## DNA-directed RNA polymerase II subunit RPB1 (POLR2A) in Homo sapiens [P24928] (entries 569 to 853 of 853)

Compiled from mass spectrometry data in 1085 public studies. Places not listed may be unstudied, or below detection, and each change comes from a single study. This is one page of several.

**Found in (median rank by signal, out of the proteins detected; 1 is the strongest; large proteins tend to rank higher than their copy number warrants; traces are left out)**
  Caki-1 cells; no. 1900 of 3400 (1 study)
  skin mast cells; no. 1800 of 2900 (1 study)
  143B cells; no. 2200 of 4500 (1 study)
  hepatocyte-like cells; no. 1900 of 3300 (1 study)
  MNT-1 cells; no. 2500 of 5800 (2 studies, 1300 to 3700)
  patient-derived glioblastoma cells; no. 2100 of 4100 (1 study)
  umbilical vein endothelial cells; no. 2500 of 5600 (4 studies, 1800 to 3400)
  induced hepatocytes; no. 2600 of 5900 (1 study)
  craniopharyngioma; no. 2000 of 3600 (1 study)
  hepatocytes; no. 2400 of 5200 (2 studies, 2300 to 2500)
  lung; no. 2600 of 5800 (3 studies, 860 to 2900)
  neutrophils; no. 1900 of 3100 (4 studies, 850 to 2800)
  teratoma; no. 2000 of 3400 (1 study)
  colon mucosa; no. 2400 of 4900 (1 study)
  neuroepithelial stem cells; no. 2000 of 3200 (1 study)
  coronary artery endothelial cells; no. 2400 of 4800 (2 studies, 2300 to 2400)
  HCT-15 cells; no. 2600 of 5900 (2 studies, 1700 to 3500)
  breast; no. 2800 of 6600 (2 studies, 1000 to 4600)
  small airway; no. 1800 of 2600 (1 study)
  BeWo b30 cells; no. 2200 of 4000 (1 study)
  NCI-H838 cells; no. 1900 of 3100 (1 study)
  epidermal keratinocytes; no. 2000 of 3400 (2 studies, 1900 to 2200)
  HGEK-16 gingival keratinocytes; no. 1900 of 3100 (1 study)
  AC16 cells; no. 2800 of 6500 (2 studies, 2600 to 3000)
  Purkinje cells; no. 2100 of 3400 (1 study)
  liver; no. 2600 of 5200 (8 studies, middle half 1600 to 3000)
  pancreatic tumor epithelium; no. 2000 of 3200 (1 study)
  SK-N-BE(2)-C cells; no. 2400 of 4700 (1 study)
  HGEK-16 gingival keratinocytes (Homo sapiens with Aggregatibacter aphrophilus); no. 2100 of 3300 (1 study)
  SK-N-SH cells (Homo sapiens with Japanese encephalitis virus); no. 2000 of 3200 (1 study)
  SK-N-SH cells (Homo sapiens with West Nile virus); no. 2000 of 3200 (1 study)
  cerebellum; no. 2100 of 3500 (2 studies, 1700 to 2600)
  thoracic aorta; no. 3000 of 6800 (1 study)
  liver metastasis; no. 3000 of 7000 (1 study)
  LPS141 cells; no. 3000 of 6600 (1 study)
  DU145 cells; no. 2900 of 6200 (2 studies, 2800 to 2900)
  SK-HEP-1 cells; no. 2200 of 3600 (1 study)
  THP-1 cells (Homo sapiens with Mycobacterium marinum); no. 2000 of 3100 (1 study)
  transplanted colon organoids; no. 2500 of 4700 (1 study)
  exocrine pancreas; no. 2800 of 5800 (2 studies, 2300 to 3300)
  Huh7 xenograft tumor (Homo sapiens with Mus musculus); no. 2500 of 4400 (1 study)
  ECRF24 cells; no. 2200 of 3300 (1 study)
  HEK293T cells (Homo sapiens with Severe acute respiratory syndrome coronavirus 2); no. 2700 of 5200 (1 study)
  kidney; no. 2500 of 4500 (3 studies, 2300 to 3000)
  NCI-H2030 cells; no. 2800 of 5600 (2 studies, 2700 to 3000)
  monocyte-derived mature dendritic cells (Homo sapiens with Human alphaherpesvirus 1); no. 2400 of 3900 (1 study)
  brain; no. 2900 of 5700 (2 studies, 2500 to 3200)
  IMR-90 cells; no. 3300 of 7500 (1 study)
  stem cell-derived islets; no. 2700 of 4700 (1 study)
  mature monocyte-derived dendritic cells (Homo sapiens with human herpesvirus 1); no. 2400 of 3800 (1 study)
  SNU-387 cells; no. 3100 of 6300 (2 studies, 2800 to 3500)
  synovial fibroblasts; no. 3000 of 6000 (1 study)
  bone marrow mesenchymal stromal cells; no. 3000 of 5800 (1 study)
  BT40 cells; no. 2700 of 4600 (1 study)
  epidermis of skin equivalent; no. 2400 of 3700 (1 study)
  dentate gyrus; no. 2800 of 4900 (1 study)
  skin organoid epidermis; no. 3400 of 7100 (1 study)
  germinal vesicle oocytes; no. 3100 of 6000 (1 study)
  skeletal muscle; no. 2900 of 5100 (1 study)
  pheochromocytoma cells; no. 2500 of 3600 (1 study)
  mature monocyte-derived dendritic cells; no. 2500 of 3800 (1 study)
  EGI-1 cells; no. 3100 of 5800 (1 study)
  monocyte-derived mature dendritic cells; no. 2600 of 3900 (1 study)
  skin; no. 2900 of 5000 (4 studies, 1700 to 3600)
  QH cells; no. 2500 of 3500 (1 study)
  colorectal adenoma; no. 3000 of 5200 (2 studies, 2700 to 3300)
  mature monocyte-derived dendritic cells (Homo sapiens with human herpesvirus 2); no. 2600 of 3800 (1 study)
  microglia; no. 3600 of 7200 (1 study)
  gingival fibroblasts (Homo sapiens with Human alphaherpesvirus 1); no. 3000 of 5200 (1 study)
  2-cell embryo; no. 3300 of 6100 (1 study)
  colorectal tumor; no. 3300 of 6100 (3 studies, 2500 to 3800)
  endometrium; no. 2700 of 4000 (1 study)
  white matter; no. 3600 of 6900 (1 study)
  intestinal organoid monolayers (Homo sapiens with microbial community); no. 3500 of 6300 (1 study)
  colon goblet cells; no. 3700 of 6800 (1 study)
  soleus muscle; no. 3400 of 5800 (1 study)
  bronchoalveolar lavage fluid; no. 3200 of 4600 (1 study)
  right atrium; no. 3500 of 5200 (2 studies, 3400 to 3600)
  interventricular septum; no. 3600 of 5400 (1 study)
  left atrium; no. 3600 of 5300 (1 study)
  left ventricle; no. 3700 of 5600 (2 studies, 3400 to 4000)
  myocardium; no. 3900 of 6000 (1 study)
  iPSC-derived midbrain dopaminergic neurons; no. 4300 of 6800 (2 studies, 4100 to 4400)
  hippocampal graft (Homo sapiens with Mus musculus); no. 5200 of 7600 (1 study)

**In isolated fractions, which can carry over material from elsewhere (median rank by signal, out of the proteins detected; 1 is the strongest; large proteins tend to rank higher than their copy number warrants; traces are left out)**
  Huh7 cells, nucleus; no. 45 of 4200 (1 study)
  RPE1 cells, chromatin; no. 110 of 4600 (1 study)
  fibroblasts, nucleus (Homo sapiens with Murine respirovirus); no. 150 of 6600 (1 study)
  fibroblasts, nucleus; no. 150 of 6600 (1 study)
  Huh7 cells, cytoplasm; no. 200 of 5700 (1 study)
  HEK293 cells, chromatin; no. 180 of 4500 (1 study)
  HL-60 cells, nucleus; no. 110 of 1300 (1 study)
  engineered vascular tissue, ECM-enriched extract (guanidine); no. 280 of 7800 (1 study)
  K562 cells, NP-40-soluble fraction; no. 320 of 5400 (1 study)
  U2OS cells, chromatin; no. 320 of 3600 (2 studies, 200 to 440)
  Jurkat cells, extracellular vesicles; no. 240 of 1600 (1 study)
  HEK293F cells, nucleus; no. 440 of 5100 (1 study)
  HAP1 cells, nucleus; no. 300 of 2400 (1 study)
  16HBE14o- cells, extracellular vesicles; no. 180 of 830 (1 study)
  HEK293T cells, FUS droplets; no. 320 of 2400 (1 study)
  HEK293 cells, Sarkosyl-soluble fraction; no. 420 of 3300 (1 study)
  KBM-7 cells, chromatin; no. 410 of 3200 (1 study)
  DiFi cells, extracellular nanoparticles; no. 270 of 1300 (1 study)
  HCT116 cells, nucleus; no. 400 of 2700 (3 studies, 340 to 430)
  keratinocytes, integrin adhesion complexes; no. 300 of 1500 (1 study)
  RPE-1 cells, cell-derived extracellular matrix; no. 300 of 1200 (1 study)
  H1299 cells, nuclear inclusions; no. 500 of 3300 (1 study)
  foreskin fibroblasts, nucleus; no. 580 of 4500 (1 study)
  kidney organoids, extracellular matrix; no. 580 of 3500 (1 study)
  AMO-1 cells, cell surface; no. 510 of 2600 (1 study)
  HEK293T cells, microsomes; no. 800 of 6400 (1 study)
  ARH-77 cells, cell surface; no. 520 of 2500 (1 study)
  MIHA cells, extracellular vesicles; no. 440 of 1800 (1 study)
  U2OS cells, nucleus; no. 590 of 3100 (1 study)
  T47D cells, mitochondria; no. 490 of 2100 (1 study)
  naive pluripotent stem cells, chromatin; no. 820 of 5600 (1 study)
  primary NK cells, extracellular vesicles; no. 460 of 1700 (1 study)
  HEK293 cells, nucleoplasm; no. 650 of 3400 (1 study)
  SU-DHL-5 cells, chromatin; no. 720 of 3400 (1 study)
  RPE1 cells, DNA-protein cross-links; no. 600 of 2200 (1 study)
  HEK293T cells, extracellular vesicles; no. 600 of 2100 (2 studies, 580 to 610)
  MDA-MB-231 cells, mitochondria; no. 590 of 2100 (1 study)
  KOPN-8 cells, cell surface; no. 610 of 2100 (1 study)
  metastatic melanoma tissue, extracellular vesicles; no. 1000 of 6000 (1 study)
  RPMI 8226 cells, cell surface; no. 780 of 3400 (1 study)
  fibroblasts, cytosol; no. 1000 of 6100 (1 study)
  HEK293T cells, REEP5-positive ER membrane vesicles; no. 820 of 3700 (1 study)
  fibroblasts, organelles; no. 1100 of 6700 (1 study)
  BEL-1 cells, cell surface; no. 670 of 2300 (1 study)
  L363 cells, cell surface; no. 760 of 3000 (1 study)
  BV-173 cells, cell surface; no. 720 of 2500 (1 study)
  fibroblasts, cytosol (Homo sapiens with Murine respirovirus); no. 1100 of 5900 (1 study)
  HBEC34-KT cells, culture medium; no. 1100 of 5000 (1 study)
  engineered vascular tissue, soluble extract; no. 1400 of 8100 (1 study)
  HEK293 cells, cytosol; no. 990 of 3500 (1 study)
  fibroblasts, organelles (Homo sapiens with Murine respirovirus); no. 1400 of 6700 (1 study)
  rhabdomyosarcoma cells, membranes; no. 1200 of 4500 (1 study)
  kidney organoids, cellular fraction; no. 1200 of 4100 (1 study)

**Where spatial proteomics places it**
  nucleus; U2OS cells, NCI-H1568 cells, NCI-H1975 cells, HEK293 cells, SGBS preadipocytes, THP-1 cells, iNeurons

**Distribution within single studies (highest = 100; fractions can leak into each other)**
  Kupffer cells 100, liver sinusoidal endothelial cells 36, hepatocytes 18, hepatic stellate cells 16
  KOPN-8 cells cell surface 100, BEL-1 cells cell surface 93, BV-173 cells cell surface 69, SEM cells cell surface 62, down to REH cells cell surface 40
  2102Ep cells 100, embryonic stem cells 83, foreskin fibroblasts 6
  induced pluripotent stem cells 100, iPSC-derived endothelial cells 31, HUVEC 25
  MIA PaCa-2 cells 100, PANC-1 cells 60, Panc 10.05 cells 43, SW1990 cells 42, down to AsPC-1 cells 36
  NCI-H23 cells culture medium 100, NCI-H1975 cells culture medium 53, NCI-H1437 cells culture medium 45
  A2780 cells 100, IGROV1 cells 81, ES-2 cells 78, NIH:OVCAR-3 cells 76, down to KURAMOCHI cells 49
  fractions of MDA-MB-231 cells: small extracellular vesicles 100, large extracellular vesicles 27, motile vesicles 25, blebbisomes 20

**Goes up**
  auranofin vs untreated control, in human A375 melanoma cells: 2x (n=3)
  V8 protease (24 h) vs vehicle control, in culture medium of human HaCaT keratinocytes: 2.3x (n=5)
  MG132 vs untreated, in wild type, in mitochondria isolated from human HEK293 cells: 2.3x (n=3)
  MLN4924 vs DMSO in complete medium, in human HEK293T cells: 1.8x (n=4)
  HNF4A DNA-binding domain deletion vs wild type, at day 9, in hepatic progenitor cells (day 9 of differentiation) derived from human embryonic stem cells: 1.5x (n=4)
  HNF4A DNA-binding domain deletion vs wild type, at day 16, in immature hepatocytes (day 16 of differentiation) derived from human embryonic stem cells: 1.8x (n=4)
  MG132 (from 2 h after infection) vs no MG132, in vaccinia virus infection at 12 h, in human HFFF-TERT fibroblasts: 1.6x (n=3)
  25 µM mitragynine (24 h) vs DMSO vehicle, in human HT-29 colorectal adenocarcinoma cells: 1.6x (n=5)
  iPSC 201B7 vs parental dermal fibroblasts, in human induced pluripotent stem cells 201B7 vs human dermal fibroblasts HDF1388 in culture: 3.1x (n=3)
  JC polyomavirus infection (day 21) vs mock infection, in small extracellular vesicles from the supernatant of human iPSC-derived astrocytes: quantified only in JCPyV D21 (n=4)
  JC polyomavirus infection (day 28) vs mock infection, in small extracellular vesicles from the supernatant of human iPSC-derived astrocytes: quantified only in JCPyV D28 (n=4)
  hepatocellular carcinoma tumor vs adjacent non-tumor tissue, in liver tissue from patients with hepatocellular carcinoma: 1.8x (n=124)
  hepatocellular carcinoma tumor vs adjacent non-tumorous liver, in immune cell-depleted cell pellets (tumor, hepatocyte and stromal cells) from liver tissue of patients with hepatocellular carcinoma: 1.9x (n=29)
  acinar cell carcinoma vs normal, in formalin-fixed paraffin-embedded pancreas tissue from people: 3.5x (n=9)
  pancreatoblastoma vs normal, in formalin-fixed paraffin-embedded pancreas tissue from people: 6x (n=9)
  5 uM brequinar (24 h) vs DMSO, in human PaTu-8988T pancreatic cancer cells: 1.7x (n=3)
  TNF plus cycloheximide (24 h) vs before treatment, in culture supernatant of human THP-1 cells: 4.3x (n=4)
  H2O2 (20 min) vs untreated, in chromatin fraction of human U2OS cells: 1.6x (n=4)
  TNF plus Smac mimetic plus IDN-6556 (3 h) vs untreated, in culture supernatant of human U937 cells: 1.7x (n=4)
  laminar shear stress vs static, in human umbilical vein endothelial cells (HUVEC) cultured under flow or static conditions: 1.8x (n=4)

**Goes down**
  5 nM SIM1-Me (4 h) vs DMSO, in human 22Rv1 prostate cancer cells: 1.6x (n=5)
  PeS-9 (4 µM, 48 h) vs DMSO vehicle, in human 22Rv1 prostate cancer cells: 1.7x (n=3)
  ulcerative colitis affected area vs control, in ascending colon biopsies from pediatric patients: 2.7x (n=30)
  EBV infection (7 days) vs uninfected, in primary B cells isolated from human peripheral blood and cultured: 1.4x (n=3)
  EBV infection (14 days) vs uninfected, in primary B cells isolated from human peripheral blood and cultured: 1.5x (n=3)
  EBV infection (28 days) vs uninfected, in primary B cells isolated from human peripheral blood and cultured: 1.5x (n=3)
  prototypic OROV BeAn infection vs mock, in brain organoids derived from human induced pluripotent stem cells: 3x (n=3)
  SARS-CoV-2 infection (24 h) vs mock, in human Calu-3 cells: 1.3x (n=3)
  day 120 vs day 0 of differentiation, in human cerebral organoids derived from stem cells: 1.3x (n=4)
  7 h after BCR stimulation vs before stimulation, in primary chronic lymphocytic leukemia B cells from peripheral blood of patients, cultured ex vivo: 2.5x (n=6)
  12 h after BCR stimulation vs before stimulation, in primary chronic lymphocytic leukemia B cells from peripheral blood of patients, cultured ex vivo: 1.7x (n=6)
  48 h after BCR stimulation vs before stimulation, in primary chronic lymphocytic leukemia B cells from peripheral blood of patients, cultured ex vivo: 1.7x (n=6)
  cortical organoids (IDMA medium) vs undifferentiated iPSCs, in 10-week cortical organoids differentiated from human induced pluripotent stem cells vs human induced pluripotent stem cells (UCLiOO017-A-1 line): 2.2x (n=3)
  cortical organoids (BrainPhys medium) vs undifferentiated iPSCs, in 10-week cortical organoids differentiated from human induced pluripotent stem cells vs human induced pluripotent stem cells (UCLiOO017-A-1 line): 5x (n=3)
  3D bioreactor vs 2D plate culture, exomeres, in conditioned medium of human DiFi colorectal cancer cells: quantified only in Exomere 2D (n=3)
  neoplastic parenchyma vs histologically healthy acinar parenchyma, in microdissected parenchymal regions of pancreas from pancreatic ductal adenocarcinoma patients: 2x (n=9)
  HSV-1 infection 36 h vs 0 h, in human gingival fibroblasts cultured in vitro: 1.5x (n=3)
  cycloheximide (100 µg/ml, 24 h) vs DMSO, in human HEK293 cells: 1.4x (n=3)
  day 12 of hepatogenic differentiation vs day 0 undifferentiated, in human induced pluripotent stem cells undergoing hepatogenic differentiation: 3.1x (n=4)
  day 12 of HC3X differentiation vs day 0 undifferentiated, in human induced pluripotent stem cells undergoing hepatogenic differentiation: 4x (n=4)
  MVA infection (8 h) vs mock-infected, in human HFFF-TERT telomerase-immortalised foreskin fibroblasts: 1.6x (n=2)
  MVA infection (12 h) vs mock-infected, in human HFFF-TERT telomerase-immortalised foreskin fibroblasts: 1.9x (n=2)
  MVA infection (18 h) vs mock-infected, in human HFFF-TERT telomerase-immortalised foreskin fibroblasts: 2x (n=2)
  MVA infection with cytosine arabinoside (18 h) vs mock-infected, in human HFFF-TERT telomerase-immortalised foreskin fibroblasts: 1.3x (n=2)
  HK83 Δhcp vs wild-type HK83, both with A. actinomycetemcomitans JP2, in immortalized human gingival keratinocyte HGEK-16 cells: 1.8x (n=6)
  ionizing radiation-induced senescence vs proliferating cells, in human hTERT RPE-1 retinal pigment epithelial cells: 2.2x (n=4)
  Zika virus infection vs mock, in empty-vector control cells, in human Huh7.5 hepatoma cells transduced with lentivirus: 3.1x (n=4)
  dengue virus 2 infection vs mock, in empty-vector control cells, in human Huh7.5 hepatoma cells transduced with lentivirus: 1.6x (n=5)
  day 7 vs day 0 of differentiation, in human imBMEP-A immortalized bone marrow erythroid progenitor cells: 9x (n=8)
  replicative senescent vs proliferative, both ATP-supplemented, in NP-40-soluble fraction of human IMR90 lung fibroblasts: 1.5x (n=4)
  Inflachromene (5 days) vs untreated, in proliferative early-passage human IMR90 lung fibroblasts: 1.6x (n=3)
  induced hepatocytes vs iPSCs, both control, in induced hepatocytes differentiated from human iPSCs in culture vs human induced pluripotent stem cells: 2x (n=5)
  Ngn2-induced neurons (18 days) vs hiPSCs, in human hiPSC-derived Ngn2-induced neurons vs human hiPSCs: 2.4x (n=2)
  9 days of differentiation vs undifferentiated iPSCs, in human iPSC-derived NGN2-induced glial-free excitatory neurons (igNeurons) differentiated from iPSCs: 2.3x (n=3)
  day 40 neurons vs undifferentiated iPSCs, in human iPSC-derived NGN2-induced glial-free excitatory neurons (igNeurons) differentiated from iPSCs: 5.4x (n=3)
  day 7 of neuronal induction vs undifferentiated iPSCs, in human iPSC-derived cells carrying doxycycline-inducible NGN2, cultured feeder-free: 2.1x (n=3)
  day 14 of neuronal induction vs undifferentiated iPSCs, in human iPSC-derived cells carrying doxycycline-inducible NGN2, cultured feeder-free: 2.2x (n=3)
  iPSC-derived endothelial cells (day 21) vs undifferentiated iPSCs, in human iPSC-derived endothelial cells vs human induced pluripotent stem cells: 2.9x (n=3)
  day 17 of differentiation vs day 0, in human induced pluripotent stem cells differentiated into keratinocytes in culture: 1.6x (n=5)
  day 10 of neuronal differentiation vs undifferentiated iPSCs, in human KOLF2.1J iPSCs differentiated into neurons in culture: 1.9x (n=5)
  day 14 of neuronal differentiation vs undifferentiated iPSCs, in human KOLF2.1J iPSCs differentiated into neurons in culture: 2.4x (n=5)
  day 21 of neuronal differentiation vs undifferentiated iPSCs, in human KOLF2.1J iPSCs differentiated into neurons in culture: 2.7x (n=5)
  day 28 of neuronal differentiation vs undifferentiated iPSCs, in human KOLF2.1J iPSCs differentiated into neurons in culture: 3.3x (n=5)
  HSV-1 (MOI 1, 5 days) vs mock infection, in human iPSC-derived (KOLF2.1J) neurons differentiated for 21 days: 1.7x (n=3)
  day 17 of differentiation vs day 0 iPSCs, in human Ff-I01 iPSCs differentiated into hepatocyte-like cells in 2D culture: 1.3x (n=2)
  day 21 of differentiation vs day 0 iPSCs, in human Ff-I01 iPSCs differentiated into hepatocyte-like cells in 2D culture: 1.7x (n=3)
  M1 macrophages vs monocytes, in monocyte-derived myeloid cells from healthy human blood donors vs monocytes from healthy human blood donors: 2.1x (n=3)
  M2 macrophages vs monocytes, in monocyte-derived myeloid cells from healthy human blood donors vs monocytes from healthy human blood donors: 2x (n=3)
  STARD7 shRNA knockdown vs control shRNA, in human MCF7 breast cancer cells: 2x (n=3)
  palbociclib (7 days) vs DMSO, in serum-containing medium, in human MDA-MB-231 breast cancer cells: 1.9x (n=2)
  palbociclib (7 days) vs DMSO, serum-free medium for the last 24 h, in human MDA-MB-231 breast cancer cells: 1.7x (n=3)
  PROTAC 43 (100 nM, 5 h) vs DMSO, in human MV4-11 leukemia cells: 1.8x (n=4)
  PROTAC 5a1 plus PROTAC 43 (100 nM each, 5 h) vs DMSO, in human MV4-11 leukemia cells: 1.6x (n=4)
  PROTAC 43 pretreatment vs DMSO pretreatment, both followed by a1dj (10 nM, 2 h), in human MV4-11 leukemia cells: 1.8x (n=4)
  PROTAC 5a1 plus PROTAC 43 pretreatment vs DMSO pretreatment, both followed by a1dj (10 nM, 2 h), in human MV4-11 leukemia cells: 1.6x (n=4)
  day 10 vs day 1 of differentiation, with IGF1, in primary human myotubes differentiated in culture from skeletal muscle myoblasts in serum-free medium: 2.1x (n=4)
  wheldone (1 µM, 24 h) vs DMSO, in human OV231 ovarian cancer cells: 1.5x (n=3)
  wheldone (1 µM, 24 h) vs DMSO, in human OVCAR3 ovarian cancer cells: 1.5x (n=3)
  day 8 vs day 0 of neuronal induction, 2D culture, in human ReNcell neural stem cells differentiated into neurons: 1.6x (n=2)
  day 18 vs day 0 of neuronal induction, 2D culture, in human ReNcell neural stem cells differentiated into neurons: 1.8x (n=2)
  day 18 vs day 0 of neuronal induction, 3D culture, in human ReNcell neural stem cells differentiated into neurons: 1.3x (n=2)
  6 h recovery vs no recovery after 1.75 mM formaldehyde, wild type, in DNA-cross-linked proteins purified (PxP) from human RPE1 cells: 3.1x (n=3)
  differentiation for 10 days vs undifferentiated, wild type, in human SH-SY5Y neuroblastoma cells: 1.6x (n=3)
  Semliki Forest virus infection vs mock, in human THP-1 cells: 2.3x (n=4)
  MVA infection (12 h) vs mock-infected (12 h), in PMA-differentiated human THP-1 macrophages: 1.4x (n=2)
  MVA infection with cytosine arabinoside (12 h) vs mock-infected (12 h), in PMA-differentiated human THP-1 macrophages: 1.5x (n=2)
  aging vs control, in human WI-38 fibroblast cells: 2x

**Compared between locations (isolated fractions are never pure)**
  embryonal carcinoma cells vs foreskin fibroblasts, in Homo sapiens: 17x higher (n=3)
  nucleus vs cytosol, resting cells, in Homo sapiens CD4+ T cells: 5.9x higher (n=3)
  isolated cerebral vessels vs bulk cortical tissue, in cortical brain tissue of healthy adult humans: 2.7x higher (n=4)
  nucleus vs cytoplasm in mock-infected cells, in Homo sapiens cultured cells: 34x higher (n=4)
  supermeres vs extracellular vesicle pellet, 2D culture, in conditioned medium of human DiFi colorectal cancer cells: quantified only in EV pellet 2D (n=3)
  embryonic stem cells vs foreskin fibroblasts, in Homo sapiens: 13x higher (n=3)
  fibroblasts vs iPSCs, in Homo sapiens: 1.6x lower (n=3)
  foreskin fibroblasts vs HS980 embryonic stem cells, in Homo sapiens: 1.3x lower (n=3)
  nuclear vs cytoplasmic fraction, mock-infected, in Homo sapiens foreskin fibroblasts: 13x higher (n=3)
  nuclear fraction vs cytoplasmic fraction, in Homo sapiens HEK293F cells: 17x higher (n=4)
  HUVECs vs iPSCs, in Homo sapiens: 3.5x lower (n=3)
  neurites vs somata, wild-type ZNF804A, in Homo sapiens iPSC-derived cortical neurons: 2x lower (n=5)
  KURAMOCHI vs NIHOVCAR3 cells, in Homo sapiens: 1.5x lower (n=6)
  CD44-negative GLAST-negative oligodendrocyte-like cells vs CD44-positive GLAST-positive astrocyte-like cells, in sorted cells of the IDH1-mutant astrocytoma-derived line LGG275 after growth factor withdrawal: 1.5x higher (n=3)
  liver sinusoidal endothelial cells vs hepatocytes, in Homo sapiens: 2x higher (n=3)
  MoVes vs small EVs, in extracellular vesicles from human MDA-MB-231 breast cancer cells: 3.4x lower (n=3)

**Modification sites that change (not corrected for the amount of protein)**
  K1268 ubiquitination (GlyGly-Lys) (P24928): SARS-CoV-2 infection (24 h) vs mock, in human A549-ACE2 cells: 2.2x lower (n=4)
  K1268 ubiquitination (GlyGly on lysine) (P24928): serpinc1 overexpression vs control lentivirus, in human HepG2 cells stably transduced with lentivirus: 3.3x lower (n=3)
  K1268 ubiquitination (diGly remnant on lysine) (A0A087WWE2): CCNF knockout vs wild type, in human SH-SY5Y cells: 1.6x lower (n=4)
  S1833 phosphorylation (A0A590UJN4): P3H1 siRNA vs control siRNA, in human MIA PaCa-2 pancreatic cancer cells: 15x higher (n=3)
  S1850 phosphorylation (P24928): vvDD-IL2 vaccinia virus infection vs mock, in human PANC-1 pancreatic carcinoma cells: 1.4x lower (n=4)
  S1857 phosphorylation (A0A0C4DGZ0): cisplatin for 24 h vs untreated, V5 control cells, in human OVCAR5 ovarian cancer cells: quantified only in V5 cisplatin 24h (n=4)
  S1861 phosphorylation (A0A0C4DGZ0): cisplatin for 24 h vs untreated, V5-CT45 cells, in human OVCAR5 ovarian cancer cells: 7x lower (n=4)
  S1864 phosphorylation (P24928): CT45 siRNA vs control siRNA, untreated, in human 59M ovarian cancer cells: 1.9x lower (n=4)
  S1864 phosphorylation (A0A0C4DGZ0): cisplatin for 24 h vs untreated, V5-CT45 cells, in human OVCAR5 ovarian cancer cells: 1.6x lower (n=4)
  S1864 phosphorylation (P24928): differentiated adipocytes (solvent) vs preadipocytes, in differentiated human SGBS adipocytes at day 12 vs human SGBS preadipocytes: quantified only in preadipocytes (n=4)
  S1868 phosphorylation (P24928): LB-100 (4 µM, 12 h) vs untreated, in human SW-480 colorectal adenocarcinoma cells: 2x lower (n=4)
  S1871 phosphorylation (A0A0C4DGZ0): cisplatin for 24 h vs untreated, V5-CT45 cells, in human OVCAR5 ovarian cancer cells: quantified only in CT45 cisplatin 24h (n=4)
  S1878 phosphorylation (P24928): osimertinib-resistant AZR4 vs sensitive parental, both treated with 50 nM osimertinib for 1 h, in human H1975 lung adenocarcinoma cells: 1.6x lower (n=3)
  S1878 phosphorylation (P24928): 2 µM rosiglitazone vs solvent control, in differentiated human SGBS adipocytes at day 12: 2.1x lower (n=4)
  S1878 phosphorylation (P24928): differentiated adipocytes (solvent) vs preadipocytes, in differentiated human SGBS adipocytes at day 12 vs human SGBS preadipocytes: 5.2x lower (n=4)
  S1878 phosphorylation (P24928): 8 days vs 0 min of differentiation, in human pluripotent stem cells differentiating into cerebral organoids: 1.3x higher (n=4)
  S1892 phosphorylation (P24928): MRTX1257 (72 h) vs DMSO, in human SW837 colorectal cancer cells: 1.4x higher (n=4)
  S1899 phosphorylation (A0A0C4DGZ0): cisplatin for 24 h vs untreated, V5 control cells, in human OVCAR5 ovarian cancer cells: 1.8x higher (n=4)
  S1899 phosphorylation (A0A0C4DGZ0): cisplatin for 24 h vs untreated, V5-CT45 cells, in human OVCAR5 ovarian cancer cells: 2.2x higher (n=4)
  S1910 phosphorylation (A0A0C4DGZ0): cisplatin for 24 h vs untreated, V5 control cells, in human OVCAR5 ovarian cancer cells: 11x higher (n=4)
  S1917 phosphorylation (P24928): CT45 siRNA vs control siRNA, carboplatin, in human 59M ovarian cancer cells: 3.4x higher (n=4)
  S1920 phosphorylation (P24928): vvDD-IL2 vaccinia virus infection vs mock, in human PANC-1 pancreatic carcinoma cells: 1.3x lower (n=4)
  S1931 phosphorylation (P24928): 10% serum (10 min) vs untreated, in human ML-1 cells: 1.6x higher (n=4)
  S1966 phosphorylation (P24928): 2 µM rosiglitazone vs solvent control, in differentiated human SGBS adipocytes at day 12: 1.7x higher (n=4)
  S1966 phosphorylation (P24928): differentiated adipocytes (solvent) vs preadipocytes, in differentiated human SGBS adipocytes at day 12 vs human SGBS preadipocytes: 3.3x lower (n=4)
  S27 phosphorylation (P24928): 30 min anti-IgM stimulation vs unstimulated, both with DMSO solvent, in human BL-2 Burkitt lymphoma cells: 1.3x higher (n=2)
  S374 phosphorylation (P24928): 10% serum (10 min) vs untreated, in human BT-474 cells: 3.1x lower (n=4)
  S374 phosphorylation (P24928): okadaic acid vs untreated, in human retinal pigment epithelial cells: 1.6x higher (n=3)
  T1877 phosphorylation (P24928): LB-100 (4 µM, 12 h) vs untreated, in human SW-480 colorectal adenocarcinoma cells: 1.8x lower (n=4)
  T1885 phosphorylation (P24928): 10% serum (10 min) vs untreated, in human HaCaT cells: 18x lower (n=4)
  T1885 phosphorylation (P24928): 10% serum (10 min) vs untreated, in human MIA PaCa-2 cells: 28x higher (n=4)
  T1885 phosphorylation (P24928): kinase-dead DYRK1A(K188R)-SFB vs wild-type DYRK1A-SFB overexpression, in human RPE-1 retinal pigment epithelial cells: 1.4x higher (n=4)
  T1912 phosphorylation (P24928): kinase-dead DYRK1A(K188R)-SFB vs wild-type DYRK1A-SFB overexpression, in human RPE-1 retinal pigment epithelial cells: 1.4x higher (n=4)
  Y1853 phosphorylation (P24928): 10% serum (10 min) vs untreated, in human MIA PaCa-2 cells: 250x higher (n=4)
  Y1895 phosphorylation (P24928): 10% serum (10 min) vs untreated, in human cardiac myocytes (HCM) in culture: 8.2x higher (n=4)
  Y1930 phosphorylation (P24928): 10% serum (10 min) vs untreated, in human DLD-1 cells: 9.1x lower (n=4)